Bos taurus Proteasome subunit alpha type-7 (PSMA7)

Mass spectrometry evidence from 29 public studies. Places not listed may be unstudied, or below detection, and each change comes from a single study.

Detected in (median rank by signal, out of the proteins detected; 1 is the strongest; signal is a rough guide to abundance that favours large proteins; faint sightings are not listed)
  soft palate epithelial cells (Bos taurus with Foot-and-mouth disease virus): no. 88 of 2400 (1 study)
  myoblasts: no. 170 of 4800 (1 study)
  MDBK cells: no. 270 of 3100 (1 study)
  testis: no. 320 of 4400 (1 study)
  MDBK cells (Bos taurus with Caprine alphaherpesvirus 1): no. 280 of 3100 (1 study)
  cumulus cells: no. 260 of 2100 (1 study)
  submandibular gland: no. 330 of 3100 (1 study)
  liver: no. 160 of 720 (1 study)
  anterior pituitary: no. 390 of 3800 (1 study)
  rumen wall: no. 210 of 560 (1 study)
  corpus luteum: no. 370 of 1700 (1 study)
  rumen epithelium: no. 560 of 3000 (1 study)
  skeletal muscle: no. 310 of 940 (1 study)
  kidney: no. 760 of 5200 (1 study)
  arcuate nucleus: no. 720 of 4300 (1 study)
  blastocyst: no. 570 of 2200 (2 studies, 490 to 640)
  longissimus thoracis muscle: no. 340 of 600 (1 study)
  milk somatic cells: no. 540 of 1500 (1 study)
  8-12 cell embryo: no. 590 of 1600 (1 study)
  4-6 cell embryo: no. 600 of 1600 (1 study)
  sperm: no. 720 of 2000 (2 studies, 450 to 1000)
  granulosa cells: no. 1100 of 4100 (1 study)
  vitreous humor: no. 580 of 1200 (1 study)
  peripheral blood lymphocytes: no. 740 of 1900 (1 study)
  embryo: no. 770 of 1700 (1 study)

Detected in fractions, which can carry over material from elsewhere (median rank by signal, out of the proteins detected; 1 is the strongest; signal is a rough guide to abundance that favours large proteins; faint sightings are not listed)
  liver, membranes: no. 160 of 1000 (1 study)
  fetal bovine serum, small extracellular vesicles: no. 160 of 800 (1 study)
  lens cortex, insoluble fraction: no. 240 of 1200 (1 study)
  oviduct, decellularized extracellular matrix: no. 530 of 2500 (1 study)
  ovarian medulla, decellularized extracellular matrix: no. 500 of 2200 (1 study)
  uterine fluid, extracellular vesicles: no. 560 of 2100 (1 study)

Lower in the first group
  heat inactivation after EV depletion vs no heat inactivation [small extracellular vesicles isolated by ultracentrifugation from foetal bovine serum]: 4× (n=3)

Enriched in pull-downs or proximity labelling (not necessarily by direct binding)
  anti-PA200 pull-down vs OX8 control antibody pull-down [immunoprecipitates from bovine testis]: 93× (n=4)
  MCP21 (anti-alpha2) pull-down vs OX8 control antibody pull-down [immunoprecipitates from bovine testis]: 310× (n=4)
  anti-alpha4s pull-down vs OX8 control antibody pull-down [immunoprecipitates from bovine testis]: 20× (n=4)

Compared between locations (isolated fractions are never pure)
  outer cortex region 2 vs inner cortex [insoluble fraction of lens cortex fiber cells from bovine lenses]: 1.8× lower (n=4)